## N3,N4-Dimethylarginine

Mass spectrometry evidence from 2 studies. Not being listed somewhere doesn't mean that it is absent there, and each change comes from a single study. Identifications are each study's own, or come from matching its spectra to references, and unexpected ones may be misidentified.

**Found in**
- mesenchymal stem cells (Mus musculus) [1 study]
- kidney (Mus musculus) [1 study]
- liver (Mus musculus) [1 study]
- blood serum (Mus musculus) [1 study]

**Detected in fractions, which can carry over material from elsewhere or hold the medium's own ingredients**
- mesenchymal stem cells, cytosol (Mus musculus) [1 study]
- mesenchymal stem cells, mitochondria (Mus musculus) [1 study]

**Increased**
- kidney of adult mice; cecal ligation and puncture sepsis (24 h) vs sham, both given 12C-serine: 2.1× (n=4)